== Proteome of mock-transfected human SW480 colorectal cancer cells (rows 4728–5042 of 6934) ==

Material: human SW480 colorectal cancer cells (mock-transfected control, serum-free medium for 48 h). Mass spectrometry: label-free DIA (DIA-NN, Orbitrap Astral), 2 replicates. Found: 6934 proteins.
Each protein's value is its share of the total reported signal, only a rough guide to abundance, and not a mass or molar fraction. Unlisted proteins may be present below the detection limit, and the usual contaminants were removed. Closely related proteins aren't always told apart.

- PEX14 Peroxisomal membrane protein PEX14 [O75381] | 15 ppm
- AMDHD2 N-acetylglucosamine-6-phosphate deacetylase [Q9Y303] | 15 ppm
- ICA1 Islet cell autoantigen 1 [Q05084] | 15 ppm
- RHOG Rho-related GTP-binding protein RhoG [P84095] | 15 ppm
- ZBTB7A Zinc finger and BTB domain-containing protein 7A [O95365] | 15 ppm
- KDM6A Lysine-specific demethylase 6A [O15550] | 15 ppm
- TBL3 Transducin beta-like protein 3 [Q12788] | 15 ppm
- FHOD1 FH1/FH2 domain-containing protein 1 [Q9Y613] | 15 ppm
- PDCD2 Programmed cell death protein 2 [Q16342] | 15 ppm
- DOCK1 Dedicator of cytokinesis protein 1 [Q14185] | 15 ppm
- MED8 Mediator of RNA polymerase II transcription subunit 8 [Q96G25] | 15 ppm
- POGZ Pogo transposable element with ZNF domain [Q7Z3K3] | 15 ppm
- SRCAP Helicase SRCAP [Q6ZRS2] | 15 ppm
- CNNM4 Metal transporter CNNM4 [Q6P4Q7] | 15 ppm
- RPAP1 RNA polymerase II-associated protein 1 [Q9BWH6] | 15 ppm
- MTMR6 Phosphatidylinositol-3,5-bisphosphate 3-phosphatase MTMR6 [Q9Y217] | 15 ppm
- HSD17B7 3-keto-steroid reductase/17-beta-hydroxysteroid dehydrogenase 7 [P56937] | 15 ppm
- PACS1 Phosphofurin acidic cluster sorting protein 1 [Q6VY07] | 15 ppm
- MAP7D3 MAP7 domain-containing protein 3 [Q8IWC1] | 15 ppm
- GLTP Glycolipid transfer protein [Q9NZD2] | 15 ppm
- CNOT6L CCR4-NOT transcription complex subunit 6-like [Q96LI5] | 15 ppm
- TAB1 TGF-beta-activated kinase 1 and MAP3K7-binding protein 1 [Q15750] | 15 ppm
- TGIF1 Homeobox protein TGIF1 [Q15583] | 15 ppm
- ADAM17 Disintegrin and metalloproteinase domain-containing protein 17 [P78536] | 15 ppm
- SYNJ2 Synaptojanin-2 [O15056] | 15 ppm
- RSBN1 Lysine-specific demethylase 9 [Q5VWQ0] | 15 ppm
- PUS7L Pseudouridylate synthase PUS7L [Q9H0K6] | 15 ppm
- POLE DNA polymerase epsilon catalytic subunit A [Q07864] | 15 ppm
- TRAPPC9 Trafficking protein particle complex subunit 9 [Q96Q05] | 15 ppm
- WDR45 WD repeat domain phosphoinositide-interacting protein 4 [Q9Y484] | 15 ppm
- CNOT7 CCR4-NOT transcription complex subunit 7 [Q9UIV1] | 15 ppm
- RWDD4 RWD domain-containing protein 4 [Q6NW29] | 15 ppm
- SPDL1 Protein Spindly [Q96EA4] | 15 ppm
- PTPN9 Tyrosine-protein phosphatase non-receptor type 9 [P43378] | 15 ppm
- BIN3 Bridging integrator 3 [Q9NQY0] | 15 ppm
- SBF1 Myotubularin-related protein 5 [O95248] | 15 ppm
- MAN1B1 Endoplasmic reticulum mannosyl-oligosaccharide 1,2-alpha-mannosidase [Q9UKM7] | 15 ppm
- ERO1B ERO1-like protein beta [Q86YB8] | 15 ppm
- SAP30 Histone deacetylase complex subunit SAP30 [O75446] | 15 ppm
- STAT2 Signal transducer and activator of transcription 2 [P52630] | 15 ppm
- SLC19A1 Reduced folate transporter [P41440] | 15 ppm
- GXYLT1 Glucoside xylosyltransferase 1 [Q4G148] | 15 ppm
- KNL1 Outer kinetochore KNL1 complex subunit KNL1 [Q8NG31] | 15 ppm
- DNAH6 Dynein axonemal heavy chain 6 [Q9C0G6] | 15 ppm, seen in 1 of 2
- TRMU Mitochondrial tRNA-specific 2-thiouridylase 1 [O75648] | 15 ppm
- VKORC1 Vitamin K epoxide reductase complex subunit 1 [Q9BQB6] | 15 ppm
- PRPSAP1 Phosphoribosyl pyrophosphate synthase-associated protein 1 [Q14558] | 15 ppm
- MRPL40 Large ribosomal subunit protein mL40 [Q9NQ50] | 15 ppm
- TOE1 Target of EGR1 protein 1 [Q96GM8] | 15 ppm
- PPP1R12C Protein phosphatase 1 regulatory subunit 12C [Q9BZL4] | 15 ppm
- BCR Breakpoint cluster region protein [P11274] | 15 ppm
- MPHOSPH10 U3 small nucleolar ribonucleoprotein protein MPP10 [O00566] | 15 ppm
- CTDP1 RNA polymerase II subunit A C-terminal domain phosphatase [Q9Y5B0] | 15 ppm
- MTIF3 Translation initiation factor IF-3, mitochondrial [Q9H2K0] | 15 ppm
- CADM4 Cell adhesion molecule 4 [Q8NFZ8] | 15 ppm
- PIGW Glucosaminyl-phosphatidylinositol-acyltransferase PIGW [Q7Z7B1] | 15 ppm
- CDK17 Cyclin-dependent kinase 17 [Q00537] | 15 ppm
- TAOK1 Serine/threonine-protein kinase TAO1 [Q7L7X3] | 15 ppm
- NGLY1 Peptide-N(4)-(N-acetyl-beta-glucosaminyl)asparagine amidase [Q96IV0] | 15 ppm
- MIA2 Melanoma inhibitory activity protein 2 [Q96PC5] | 15 ppm
- NSMAF Protein FAN [Q92636] | 15 ppm
- NHSL3 NHS-like protein 3 [Q9P206] | 15 ppm
- TSR2 Pre-rRNA-processing protein TSR2 homolog [Q969E8] | 15 ppm
- NFRKB Nuclear factor related to kappa-B-binding protein [Q6P4R8] | 15 ppm
- ETV6 Transcription factor ETV6 [P41212] | 15 ppm
- L3MBTL2 Lethal(3)malignant brain tumor-like protein 2 [Q969R5] | 15 ppm
- PDK3 [Pyruvate dehydrogenase (acetyl-transferring)] kinase isozyme 3, mitochondrial [Q15120] | 15 ppm
- SOS1 Son of sevenless homolog 1 [Q07889] | 15 ppm
- ZNF512 Zinc finger protein 512 [Q96ME7] | 15 ppm
- CEP43 Centrosomal protein 43 [O95684] | 15 ppm
- EPPK1 Epiplakin [P58107] | 15 ppm
- GK Glycerol kinase [P32189] | 15 ppm
- ABCB6 ATP-binding cassette sub-family B member 6 [Q9NP58] | 15 ppm
- PLEKHM2 Pleckstrin homology domain-containing family M member 2 [Q8IWE5] | 15 ppm
- ORC1 Origin recognition complex subunit 1 [Q13415] | 15 ppm
- CHEK2 Serine/threonine-protein kinase Chk2 [O96017] | 15 ppm
- MIGA2 Mitoguardin 2 [Q7L4E1] | 15 ppm
- ZCCHC7 Zinc finger CCHC domain-containing protein 7 [Q8N3Z6] | 15 ppm
- NR2C2 Nuclear receptor subfamily 2 group C member 2 [P49116] | 15 ppm
- XRCC3 DNA repair protein XRCC3 [O43542] | 15 ppm
- ME3 NADP-dependent malic enzyme, mitochondrial [Q16798] | 15 ppm
- THBS2 Thrombospondin-2 [P35442] | 15 ppm, seen in 1 of 2
- ZNF318 Zinc finger protein 318 [Q5VUA4] | 15 ppm
- USE1 Vesicle transport protein USE1 [Q9NZ43] | 15 ppm
- ISG20 Interferon-stimulated gene 20 kDa protein [Q96AZ6] | 15 ppm
- FGD5 FYVE, RhoGEF and PH domain-containing protein 5 [Q6ZNL6] | 15 ppm
- ZCCHC17 Zinc finger CCHC domain-containing protein 17 [Q9NP64] | 15 ppm
- LRRC8D Volume-regulated anion channel subunit LRRC8D [Q7L1W4] | 15 ppm
- HSD17B2 17-beta-hydroxysteroid dehydrogenase type 2 [P37059] | 15 ppm, seen in 1 of 2
- MINPP1 Multiple inositol polyphosphate phosphatase 1 [Q9UNW1] | 15 ppm
- FOXJ2 Forkhead box protein J2 [Q9P0K8] | 15 ppm
- PLEKHA7 Pleckstrin homology domain-containing family A member 7 [Q6IQ23] | 15 ppm
- CARMIL2 Capping protein, Arp2/3 and myosin-I linker protein 2 [Q6F5E8] | 15 ppm
- TLK2 Serine/threonine-protein kinase tousled-like 2 [Q86UE8] | 15 ppm
- AP4S1 AP-4 complex subunit sigma-1 [Q9Y587] | 15 ppm
- MACO1 Macoilin [Q8N5G2] | 15 ppm
- CCNDBP1 Cyclin-D1-binding protein 1 [O95273] | 15 ppm
- ARAP3 Arf-GAP with Rho-GAP domain, ANK repeat and PH domain-containing protein 3 [Q8WWN8] | 15 ppm
- TMEM128 Transmembrane protein 128 [Q5BJH2] | 15 ppm
- PLIN2 Perilipin-2 [Q99541] | 15 ppm
- ETNK1 Ethanolamine kinase 1 [Q9HBU6] | 15 ppm
- VILL Villin-like protein [O15195] | 15 ppm
- LZIC Protein LZIC [Q8WZA0] | 15 ppm
- P3H3 Prolyl 3-hydroxylase 3 [Q8IVL6] | 15 ppm
- NME3 Nucleoside diphosphate kinase 3 [Q13232] | 15 ppm
- CHN1 N-chimaerin [P15882] | 15 ppm
- ABHD16A Phosphatidylserine lipase ABHD16A [O95870] | 15 ppm
- TMEM97 Sigma intracellular receptor 2 [Q5BJF2] | 15 ppm
- GTF2H4 General transcription factor IIH subunit 4 [Q92759] | 15 ppm
- NT5DC1 5'-nucleotidase domain-containing protein 1 [Q5TFE4] | 15 ppm
- CRYL1 Lambda-crystallin homolog [Q9Y2S2] | 15 ppm
- SHQ1 Protein SHQ1 homolog [Q6PI26] | 15 ppm
- CENPS Centromere protein S [Q8N2Z9] | 15 ppm
- SECISBP2 Selenocysteine insertion sequence-binding protein 2 [Q96T21] | 15 ppm
- TRADD Tumor necrosis factor receptor type 1-associated DEATH domain protein [Q15628] | 15 ppm
- KATNB1 Katanin p80 WD40 repeat-containing subunit B1 [Q9BVA0] | 15 ppm
- Q6ZSR9 Uncharacterized protein FLJ45252 | 15 ppm
- MON1A Vacuolar fusion protein MON1 homolog A [Q86VX9] | 15 ppm
- NRDE2 Nuclear exosome regulator NRDE2 [Q9H7Z3] | 15 ppm
- RAB24 Ras-related protein Rab-24 [Q969Q5] | 15 ppm
- CAPN7 Calpain-7 [Q9Y6W3] | 15 ppm
- AMFR E3 ubiquitin-protein ligase AMFR [Q9UKV5] | 15 ppm
- SETD1A Histone-lysine N-methyltransferase SETD1A [O15047] | 15 ppm
- RAB42 Ras-related protein Rab-42 [Q8N4Z0] | 15 ppm
- CETN3 Centrin-3 [O15182] | 15 ppm
- PPP1R26 Protein phosphatase 1 regulatory subunit 26 [Q5T8A7] | 15 ppm
- CHST14 Carbohydrate sulfotransferase 14 [Q8NCH0] | 15 ppm
- NAT14 Probable N-acetyltransferase 14 [Q8WUY8] | 15 ppm
- ZNF148 Zinc finger protein 148 [Q9UQR1] | 15 ppm
- EXPH5 Exophilin-5 [Q8NEV8] | 15 ppm
- PMS2 Mismatch repair endonuclease PMS2 [P54278] | 14 ppm
- TBC1D1 TBC1 domain family member 1 [Q86TI0] | 14 ppm
- DDX12P Putative ATP-dependent DNA helicase DDX12 [Q92771] | 14 ppm
- EMC4 ER membrane protein complex subunit 4 [Q5J8M3] | 14 ppm
- MTARC2 Mitochondrial amidoxime reducing component 2 [Q969Z3] | 14 ppm
- AGO3 Protein argonaute-3 [Q9H9G7] | 14 ppm
- CFAP36 Cilia- and flagella-associated protein 36 [Q96G28] | 14 ppm
- POMP Proteasome maturation protein [Q9Y244] | 14 ppm
- CAB39L Calcium-binding protein 39-like [Q9H9S4] | 14 ppm
- BPGM Bisphosphoglycerate mutase [P07738] | 14 ppm
- ARFGAP3 ADP-ribosylation factor GTPase-activating protein 3 [Q9NP61] | 14 ppm
- B4GALT5 Beta-1,4-galactosyltransferase 5 [O43286] | 14 ppm
- PIP5K1A Phosphatidylinositol 4-phosphate 5-kinase type-1 alpha [Q99755] | 14 ppm
- MIEF1 Mitochondrial dynamics protein MIEF1 [Q9NQG6] | 14 ppm
- PMS1 PMS1 protein homolog 1 [P54277] | 14 ppm
- TFDP1 Transcription factor Dp-1 [Q14186] | 14 ppm
- PXK PX domain-containing protein kinase-like protein [Q7Z7A4] | 14 ppm
- VPS26C Vacuolar protein sorting-associated protein 26C [O14972] | 14 ppm
- MICU1 Calcium uptake protein 1, mitochondrial [Q9BPX6] | 14 ppm
- SAP30L Histone deacetylase complex subunit SAP30L [Q9HAJ7] | 14 ppm
- GDAP2 Ganglioside-induced differentiation-associated protein 2 [Q9NXN4] | 14 ppm
- DTNB Dystrobrevin beta [O60941] | 14 ppm
- KYAT1 Kynurenine--oxoglutarate transaminase 1 [Q16773] | 14 ppm
- PLXNA1 Plexin-A1 [Q9UIW2] | 14 ppm
- R3HDM4 R3H domain-containing protein 4 [Q96D70] | 14 ppm
- BCOR BCL-6 corepressor [Q6W2J9] | 14 ppm
- BCKDHB 2-oxoisovalerate dehydrogenase subunit beta, mitochondrial [P21953] | 14 ppm
- TRMT112 Multifunctional methyltransferase subunit TRM112-like protein [Q9UI30] | 14 ppm
- TDRKH Tudor and KH domain-containing protein [Q9Y2W6] | 14 ppm
- ALKBH3 Alpha-ketoglutarate-dependent dioxygenase alkB homolog 3 [Q96Q83] | 14 ppm
- BACE2 Beta-secretase 2 [Q9Y5Z0] | 14 ppm
- KCMF1 E3 ubiquitin-protein ligase KCMF1 [Q9P0J7] | 14 ppm
- NMNAT3 Nicotinamide/nicotinic acid mononucleotide adenylyltransferase 3 [Q96T66] | 14 ppm
- WDR62 WD repeat-containing protein 62 [O43379] | 14 ppm
- ITGA5 Integrin alpha-5 [P08648] | 14 ppm
- GCAT 2-amino-3-ketobutyrate coenzyme A ligase, mitochondrial [O75600] | 14 ppm
- CPTP Ceramide-1-phosphate transfer protein [Q5TA50] | 14 ppm
- OXNAD1 Oxidoreductase NAD-binding domain-containing protein 1 [Q96HP4] | 14 ppm
- CDK5RAP2 CDK5 regulatory subunit-associated protein 2 [Q96SN8] | 14 ppm
- INO80C INO80 complex subunit C [Q6PI98] | 14 ppm
- PAGR1 PAXIP1-associated glutamate-rich protein 1 [Q9BTK6] | 14 ppm
- RNF31 E3 ubiquitin-protein ligase RNF31 [Q96EP0] | 14 ppm
- GGCX Vitamin K-dependent gamma-carboxylase [P38435] | 14 ppm
- UFSP2 Ufm1-specific protease 2 [Q9NUQ7] | 14 ppm
- RMI1 RecQ-mediated genome instability protein 1 [Q9H9A7] | 14 ppm
- DYRK1A Dual specificity tyrosine-phosphorylation-regulated kinase 1A [Q13627] | 14 ppm
- THAP12 52 kDa repressor of the inhibitor of the protein kinase [O43422] | 14 ppm
- FHIP2A FHF complex subunit HOOK interacting protein 2A [Q5W0V3] | 14 ppm
- DOCK6 Dedicator of cytokinesis protein 6 [Q96HP0] | 14 ppm
- RBM45 RNA-binding protein 45 [Q8IUH3] | 14 ppm
- POLE2 DNA polymerase epsilon subunit 2 [P56282] | 14 ppm
- VPS39 Vam6/Vps39-like protein [Q96JC1] | 14 ppm
- MED19 Mediator of RNA polymerase II transcription subunit 19 [A0JLT2] | 14 ppm
- CDS1 Phosphatidate cytidylyltransferase 1 [Q92903] | 14 ppm
- SLC35E1 Solute carrier family 35 member E1 [Q96K37] | 14 ppm
- FAM3A Protein FAM3A [P98173] | 14 ppm
- SLC43A3 Equilibrative nucleobase transporter 1 [Q8NBI5] | 14 ppm
- TCEA2 Transcription elongation factor A protein 2 [Q15560] | 14 ppm
- NSMCE4A Non-structural maintenance of chromosomes element 4 homolog A [Q9NXX6] | 14 ppm
- BNIP2 BCL2/adenovirus E1B 19 kDa protein-interacting protein 2 [Q12982] | 14 ppm
- TNIP1 TNFAIP3-interacting protein 1 [Q15025] | 14 ppm
- FKBP8 Peptidyl-prolyl cis-trans isomerase FKBP8 [Q14318] | 14 ppm
- TRPV2 Transient receptor potential cation channel subfamily V member 2 [Q9Y5S1] | 14 ppm
- HDHD2 Haloacid dehalogenase-like hydrolase domain-containing protein 2 [Q9H0R4] | 14 ppm
- UBE2S Ubiquitin-conjugating enzyme E2 S [Q16763] | 14 ppm
- ZFYVE16 Zinc finger FYVE domain-containing protein 16 [Q7Z3T8] | 14 ppm
- MTG1 Mitochondrial ribosome-associated GTPase 1 [Q9BT17] | 14 ppm
- PAK6 Serine/threonine-protein kinase PAK 6 [Q9NQU5] | 14 ppm
- SERPINE1 Plasminogen activator inhibitor 1 [P05121] | 14 ppm
- SYNE3 Nesprin-3 [Q6ZMZ3] | 14 ppm
- EP300 Histone acetyltransferase p300 [Q09472] | 14 ppm
- KIF1C Kinesin-like protein KIF1C [O43896] | 14 ppm
- ARK2N Protein ARK2N [Q96B23] | 14 ppm
- TONSL Tonsoku-like protein [Q96HA7] | 14 ppm
- SCAF8 SR-related and CTD-associated factor 8 [Q9UPN6] | 14 ppm
- NHSL1 NHS-like protein 1 [Q5SYE7] | 14 ppm
- CHTOP Chromatin target of PRMT1 protein [Q9Y3Y2] | 14 ppm
- MEFV Pyrin [O15553] | 14 ppm
- LAMB1 Laminin subunit beta-1 [P07942] | 14 ppm
- SNUPN Snurportin-1 [O95149] | 14 ppm
- RIOK2 Serine/threonine-protein kinase RIO2 [Q9BVS4] | 14 ppm
- ZNF143 Zinc finger protein 143 [P52747] | 14 ppm
- AAMDC Mth938 domain-containing protein [Q9H7C9] | 14 ppm
- MIDEAS Mitotic deacetylase-associated SANT domain protein [Q6PJG2] | 14 ppm
- STRIP1 Striatin-interacting protein 1 [Q5VSL9] | 14 ppm
- URGCP Up-regulator of cell proliferation [Q8TCY9] | 14 ppm
- INTS6 Integrator complex subunit 6 [Q9UL03] | 14 ppm
- PPP3R1 Calcineurin subunit B type 1 [P63098] | 14 ppm
- RINT1 RAD50-interacting protein 1 [Q6NUQ1] | 14 ppm
- CHUK Inhibitor of nuclear factor kappa-B kinase subunit alpha [O15111] | 14 ppm
- SPINT2 Kunitz-type protease inhibitor 2 [O43291] | 14 ppm
- BLTP3A Bridge-like lipid transfer protein family member 3A [Q6BDS2] | 14 ppm
- RMND5A E3 ubiquitin-protein transferase RMND5A [Q9H871] | 14 ppm
- UHRF2 E3 ubiquitin-protein ligase UHRF2 [Q96PU4] | 14 ppm
- MELTF Melanotransferrin [P08582] | 14 ppm
- FPGS Folylpolyglutamate synthase, mitochondrial [Q05932] | 14 ppm
- SIRT3 NAD-dependent protein deacetylase sirtuin-3, mitochondrial [Q9NTG7] | 14 ppm
- GLT8D1 Glycosyltransferase 8 domain-containing protein 1 [Q68CQ7] | 14 ppm
- CEP152 Centrosomal protein of 152 kDa [O94986] | 14 ppm
- MINK1 Misshapen-like kinase 1 [Q8N4C8] | 14 ppm
- SMAD3 Mothers against decapentaplegic homolog 3 [P84022] | 14 ppm
- TNRC6B Trinucleotide repeat-containing gene 6B protein [Q9UPQ9] | 14 ppm
- USP28 Ubiquitin carboxyl-terminal hydrolase 28 [Q96RU2] | 14 ppm
- ABLIM2 Actin-binding LIM protein 2 [Q6H8Q1] | 14 ppm
- CCDC71L Coiled-coil domain-containing protein 71L [Q8N9Z2] | 14 ppm
- DNAJB2 DnaJ homolog subfamily B member 2 [P25686] | 14 ppm
- DMXL1 DmX-like protein 1 [Q9Y485] | 14 ppm
- AGO1 Protein argonaute-1 [Q9UL18] | 14 ppm
- RXRB Retinoic acid receptor RXR-beta [P28702] | 14 ppm
- TMEM135 Transmembrane protein 135 [Q86UB9] | 14 ppm
- MYH7B Myosin-7B [A7E2Y1] | 14 ppm
- NR2C2AP Nuclear receptor 2C2-associated protein [Q86WQ0] | 14 ppm
- ZFYVE26 Zinc finger FYVE domain-containing protein 26 [Q68DK2] | 14 ppm
- ATG2B Autophagy-related protein 2 homolog B [Q96BY7] | 14 ppm
- CARD19 Caspase recruitment domain-containing protein 19 [Q96LW7] | 14 ppm
- NRP1 Neuropilin-1 [O14786] | 14 ppm
- KIAA0930 Uncharacterized protein KIAA0930 [Q6ICG6] | 14 ppm
- DTL Denticleless protein homolog [Q9NZJ0] | 14 ppm
- SASS6 Spindle assembly abnormal protein 6 homolog [Q6UVJ0] | 14 ppm
- RUNX1 Runt-related transcription factor 1 [Q01196] | 14 ppm
- VDR Vitamin D3 receptor [P11473] | 14 ppm
- ATF7IP Activating transcription factor 7-interacting protein 1 [Q6VMQ6] | 14 ppm
- TBP TATA-box-binding protein [P20226] | 14 ppm
- TNFAIP2 Tumor necrosis factor alpha-induced protein 2 [Q03169] | 14 ppm
- DCAF8 DDB1- and CUL4-associated factor 8 [Q5TAQ9] | 14 ppm
- WDR76 WD repeat-containing protein 76 [Q9H967] | 14 ppm
- UGCG Ceramide glucosyltransferase [Q16739] | 14 ppm
- HDAC7 Histone deacetylase 7 [Q8WUI4] | 14 ppm
- SLC9A7 Sodium/hydrogen exchanger 7 [Q96T83] | 14 ppm
- MGA MAX gene-associated protein [Q8IWI9] | 14 ppm
- MMGT1 ER membrane protein complex subunit 5 [Q8N4V1] | 14 ppm
- CNPY4 Protein canopy homolog 4 [Q8N129] | 14 ppm
- AFG2B ATPase family gene 2 protein homolog B [Q9BVQ7] | 14 ppm
- WDR83 WD repeat domain-containing protein 83 [Q9BRX9] | 14 ppm
- YAF2 YY1-associated factor 2 [Q8IY57] | 14 ppm
- GOLGA7B Golgin subfamily A member 7B [Q2TAP0] | 14 ppm
- KRIT1 Krev interaction trapped protein 1 [O00522] | 13 ppm
- PNPLA4 Patatin-like phospholipase domain-containing protein 4 [P41247] | 13 ppm
- TRIM3 Tripartite motif-containing protein 3 [O75382] | 13 ppm
- IFIT5 Interferon-induced protein with tetratricopeptide repeats 5 [Q13325] | 13 ppm, seen in 1 of 2
- SMAP1 Stromal membrane-associated protein 1 [Q8IYB5] | 13 ppm
- SELENOT Thioredoxin reductase-like selenoprotein T [P62341] | 13 ppm
- TVP23B Golgi apparatus membrane protein TVP23 homolog B [Q9NYZ1] | 13 ppm
- NCR3LG1 Natural cytotoxicity triggering receptor 3 ligand 1 [Q68D85] | 13 ppm
- SGTB Small glutamine-rich tetratricopeptide repeat-containing protein beta [Q96EQ0] | 13 ppm
- TFAP4 Transcription factor AP-4 [Q01664] | 13 ppm
- ANAPC4 Anaphase-promoting complex subunit 4 [Q9UJX5] | 13 ppm
- INPP5B Type II inositol 1,4,5-trisphosphate 5-phosphatase [P32019] | 13 ppm
- SNAP25 Synaptosomal-associated protein 25 [P60880] | 13 ppm
- PKMYT1 Membrane-associated tyrosine- and threonine-specific cdc2-inhibitory kinase [Q99640] | 13 ppm
- STAMBP STAM-binding protein [O95630] | 13 ppm
- ZNF281 Zinc finger protein 281 [Q9Y2X9] | 13 ppm
- SAMD4B Protein Smaug homolog 2 [Q5PRF9] | 13 ppm
- AP5Z1 AP-5 complex subunit zeta-1 [O43299] | 13 ppm
- SLAIN2 SLAIN motif-containing protein 2 [Q9P270] | 13 ppm
- PEX1 Peroxisomal ATPase PEX1 [O43933] | 13 ppm
- SCPEP1 Retinoid-inducible serine carboxypeptidase [Q9HB40] | 13 ppm
- EPB41L4B Band 4.1-like protein 4B [Q9H329] | 13 ppm
- NADK2 NAD kinase 2, mitochondrial [Q4G0N4] | 13 ppm
- PGS1 CDP-diacylglycerol--glycerol-3-phosphate 3-phosphatidyltransferase, mitochondrial [Q32NB8] | 13 ppm
- NFYA Nuclear transcription factor Y subunit alpha [P23511] | 13 ppm
- RPS6KA5 Ribosomal protein S6 kinase alpha-5 [O75582] | 13 ppm
- SVIL Supervillin [O95425] | 13 ppm
- ARID5B AT-rich interactive domain-containing protein 5B [Q14865] | 13 ppm
- PAXIP1 PAX-interacting protein 1 [Q6ZW49] | 13 ppm
- NF2 Merlin [P35240] | 13 ppm
- SMG7 Nonsense-mediated mRNA decay factor SMG7 [Q92540] | 13 ppm
- BANF1 Barrier-to-autointegration factor [O75531] | 13 ppm
- NADK NAD kinase [O95544] | 13 ppm
- MTRF1 Peptide chain release factor 1, mitochondrial [O75570] | 13 ppm
- SLC27A1 Long-chain fatty acid transport protein 1 [Q6PCB7] | 13 ppm
- PRELID1 PRELI domain-containing protein 1, mitochondrial [Q9Y255] | 13 ppm
- NAA16 N-alpha-acetyltransferase 16, NatA auxiliary subunit [Q6N069] | 13 ppm
- TRIT1 tRNA dimethylallyltransferase [Q9H3H1] | 13 ppm
- PCTP Phosphatidylcholine transfer protein [Q9UKL6] | 13 ppm
- DNAJB4 DnaJ homolog subfamily B member 4 [Q9UDY4] | 13 ppm
- FDFT1 Squalene synthase [P37268] | 13 ppm
- GTF2H3 General transcription factor IIH subunit 3 [Q13889] | 13 ppm
- DDX59 Probable ATP-dependent RNA helicase DDX59 [Q5T1V6] | 13 ppm
- B4GALT7 Beta-1,4-galactosyltransferase 7 [Q9UBV7] | 13 ppm
- MRPL12 Large ribosomal subunit protein bL12m [P52815] | 13 ppm
- SENP2 Sentrin-specific protease 2 [Q9HC62] | 13 ppm
- TBCK TBC domain-containing protein kinase-like protein [Q8TEA7] | 13 ppm, seen in 1 of 2
- TBC1D13 TBC1 domain family member 13 [Q9NVG8] | 13 ppm
- RIN1 Ras and Rab interactor 1 [Q13671] | 13 ppm